Homo sapiens Follistatin-related protein 4 (FSTL4)

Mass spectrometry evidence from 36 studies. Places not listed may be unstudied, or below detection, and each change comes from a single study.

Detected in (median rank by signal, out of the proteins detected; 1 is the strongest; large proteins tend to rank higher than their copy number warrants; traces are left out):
- cerebrospinal fluid — #300 of 880 (20 studies, middle half 250 to 410)
- vitreous humor — #280 of 640 (3 studies, 150 to 350)
- aqueous humor — #400 of 940 (4 studies, 250 to 600)
- pancreatic islets — #3400 of 6900 (1 study)
- sperm — #4600 of 6800 (2 studies, 3500 to 5700)
- pancreatic neuroendocrine neoplasm — #4800 of 7000 (1 study)

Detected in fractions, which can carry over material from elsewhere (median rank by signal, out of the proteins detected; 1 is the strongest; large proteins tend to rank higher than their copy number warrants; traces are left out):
- HCC4006 cells, culture medium — #83 of 850 (1 study)
- H3255 cells, culture medium — #200 of 840 (1 study)
- cerebrospinal fluid, bead-enriched fraction — #230 of 880 (1 study)
- cerebrospinal fluid, extracellular vesicles — #280 of 1300 (1 study)
- cerebrospinal fluid, depleted of abundant proteins — #320 of 1400 (2 studies, 180 to 450)

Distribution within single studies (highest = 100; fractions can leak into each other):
- NCI-H1437 cells culture medium 100, NCI-H23 cells culture medium 3, NCI-H1975 cells culture medium 1

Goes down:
- influenza A virus infection (18 h) vs mock [human A549 cells]: 1.9x (n=3)

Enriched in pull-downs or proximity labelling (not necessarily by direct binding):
- 3xFLAG-AMBRA1 pull-down vs 3xFLAG alone [anti-FLAG pull-downs from human BT-12 atypical teratoid rhabdoid tumor cells]: 2.9x (n=5)

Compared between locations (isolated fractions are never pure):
- islets vs exocrine tissue, non-pregnant [Homo sapiens]: 5.5x higher (n=6)